# Brain lipids in Fads2 knockout versus wild-type male mice, negative-ion LC-MS/MS

Fads2 encodes delta-6 desaturase, which starts the conversion of dietary 18-carbon polyunsaturated fatty acids into arachidonic and docosahexaenoic acids. The brain is especially rich in these long-chain fatty acids. Whole brains from male Fads2 knockout and wild-type C57BL/6J mice were profiled by reversed-phase LC-MS/MS in negative-ion mode, with annotation in MS-DIAL 4.

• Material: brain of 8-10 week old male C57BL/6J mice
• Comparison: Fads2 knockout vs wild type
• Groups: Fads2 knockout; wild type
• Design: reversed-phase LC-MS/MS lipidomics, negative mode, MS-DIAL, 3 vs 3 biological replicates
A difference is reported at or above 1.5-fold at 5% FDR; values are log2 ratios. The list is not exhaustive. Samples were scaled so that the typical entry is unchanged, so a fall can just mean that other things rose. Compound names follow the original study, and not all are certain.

Of 338 compounds tested, 27 were higher and 42 lower in “Fads2 knockout” than in “wild type”.

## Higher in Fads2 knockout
• FA 20:5 [+3.0, 3/3 agree, q=0.0002]
• PE O-16:1/20:5 [+2.3, 3/3 agree, q=0.0002]
• PI 16:0_20:5 [+2.2, 3/3 agree, q=0.0002]
• PE 18:1_18:2 [+1.8, 3/3 agree, q=0.001]
• PE O-20:3/22:6 [+1.8, 3/3 agree, q=0.0009]
• PE 18:0_20:5 [+1.7, 3/3 agree, q=0.002]
• PE 16:0_20:5 [+1.7, 3/3 agree, q=0.0009]
• PS 22:5_22:6 [+1.6, 3/3 agree, q=0.0004]
• PC 18:0_20:2 [+1.6, 3/3 agree, q=0.0006]
• FA 22:5 [+1.5, 3/3 agree, q=0.0009]
• PC 16:0_18:2 [+1.5, 3/3 agree, q=0.0007]
• FA 24:5 [+1.5, 3/3 agree, q=0.006]
• FA 20:2 [+1.5, 3/3 agree, q=0.001]
• PE O-18:2/22:5 [+1.4, 3/3 agree, q=0.0005]
• PS 18:0_22:5 [+1.4, 3/3 agree, q=0.0002]
• PC 18:1_18:2 [+1.3, 3/3 agree, q=0.0009]
• PE 20:2_22:6 [+1.2, 3/3 agree, q=0.007]
• PS 42:8 [+1.2, 3/3 agree, q=0.0009]
• PE O-18:2/16:1 [+1.2, 3/3 agree, q=0.001]
• PI 18:0_22:5 [+1.2, 3/3 agree, q=0.001]
• PS 18:1_18:2 [+1.1, 3/3 agree, q=0.001]
• PI 18:1_18:1 [+1.0, 3/3 agree, q=0.002]
• PE O-18:1/22:5 [+1.0, 3/3 agree, q=0.001]
• PE 18:2_22:6 [+1.0, 3/3 agree, q=0.03]
• PE O-18:3_22:6 [+1.0, 3/3 agree, q=0.01]
• PC 16:0_20:5 [+0.9, 3/3 agree, q=0.002]
• PE 16:1_18:1 [+0.9, 3/3 agree, q=0.02]

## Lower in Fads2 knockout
• FA 22:3 [-2.4, 3/3 agree, q=0.0003]
• PG 20:4_22:6 [-2.1, 3/3 agree, q=0.0002]
• PS 18:0_20:3 [-1.7, 3/3 agree, q=0.0002]
• PE 18:0_22:5 [-1.6, 3/3 agree, q=0.0009]
• PS 20:4_22:6 [-1.6, 3/3 agree, q=0.0009]
• PE O-16:1/22:4 [-1.5, 3/3 agree, q=0.0007]
• CL 18:1_20:4_18:1_22:6 [-1.4, 3/3 agree, q=0.0006]
• PE O-18:1_22:4 [-1.4, 3/3 agree, q=0.0006]
• PE 16:1_20:4 [-1.3, 3/3 agree, q=0.0009]
• PE O-18:1/20:4 [-1.3, 3/3 agree, q=0.0006]
• PC 16:0_20:3 [-1.3, 3/3 agree, q=0.0009]
• FA 22:4 [-1.3, 3/3 agree, q=0.002]
• PE 18:0_22:4 [-1.2, 3/3 agree, q=0.001]
• PC 16:0_20:4 [-1.2, 3/3 agree, q=0.0009]
• PS 16:0_20:4 [-1.2, 3/3 agree, q=0.0009]
• PS 18:0_22:4 [-1.2, 3/3 agree, q=0.001]
• CL 18:1_18:1_22:6_22:6 [-1.2, 3/3 agree, q=0.002]
• CL 18:1_22:6_18:1_22:6 [-1.2, 3/3 agree, q=0.001]
• PE 16:0_20:4 [-1.2, 3/3 agree, q=0.0009]
• PC 18:0_20:4 [-1.1, 3/3 agree, q=0.0009]
• PE 22:4_22:6 [-1.1, 3/3 agree, q=0.001]
• DGGA 20:4_20:4 [-1.1, 3/3 agree, q=0.001]
• LPE 22:4 [-1.0, 3/3 agree, q=0.01]
• CL 18:1_22:6_20:4_22:6 [-1.0, 3/3 agree, q=0.008]
• PE O-16:1/20:4 [-1.0, 3/3 agree, q=0.0009]
• LPE 20:4 [-1.0, 3/3 agree, q=0.01]
• PE 16:0_22:4 [-1.0, 3/3 agree, q=0.0009]
• FA 24:4 [-1.0, 3/3 agree, q=0.007]
• CL 18:1_18:1_18:1_20:4 [-1.0, 3/3 agree, q=0.002]
• CL 18:1_18:1_18:1_18:1 [-0.9, 3/3 agree, q=0.007]
• PE O-18:1_20:3 [-0.9, 3/3 agree, q=0.01]
• PS 18:0_20:4 [-0.9, 3/3 agree, q=0.001]
• PI 18:0_22:4 [-0.9, 3/3 agree, q=0.009]
• PE 18:1_20:4 [-0.9, 3/3 agree, q=0.002]
• CL 18:1_18:1_18:1_22:6 [-0.9, 3/3 agree, q=0.005]
• PE O-20:1_20:4 [-0.8, 3/3 agree, q=0.009]
• CL 34:1_36:2 [-0.8, 3/3 agree, q=0.02]
• PE O-20:1/22:4 [-0.8, 3/3 agree, q=0.008]
• LPC 20:4 [-0.8, 3/3 agree, q=0.04]
• PC 18:0_22:4 [-0.7, 3/3 agree, q=0.03]
• PS 22:4_22:6 [-0.7, 3/3 agree, q=0.002]
• PE 18:0_20:4 [-0.6, 3/3 agree, q=0.01]

Species carrying 20:5 chains go up, led by free FA 20:5 at about 8-fold, and so do most species carrying 22:5 and those carrying linoleate. Species with 20:4 and 22:4 chains, and several cardiolipins, go down about 1.7- to 4.4-fold.